## Quinone oxidoreductase-like protein 2 (Tp53i3) in Rattus norvegicus [B0BNC9]

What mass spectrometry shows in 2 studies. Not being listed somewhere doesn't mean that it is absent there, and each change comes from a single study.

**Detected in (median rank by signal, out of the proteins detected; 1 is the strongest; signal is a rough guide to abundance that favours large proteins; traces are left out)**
- right ventricle; #990 of 5300 (1 study)
- left ventricle; #1200 of 5400 (1 study)
- heart left ventricle; #1800 of 3300 (1 study)
- left atrium; #3900 of 5600 (1 study)

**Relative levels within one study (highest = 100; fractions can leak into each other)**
- right ventricle 100, left ventricle 93, left atrium 6, right atrium 3

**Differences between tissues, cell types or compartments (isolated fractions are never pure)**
- heart tissue of rats | left atrium vs left ventricle | 15× lower (n=3)
- heart tissue of rats | right atrium vs right ventricle | 38× lower (n=3)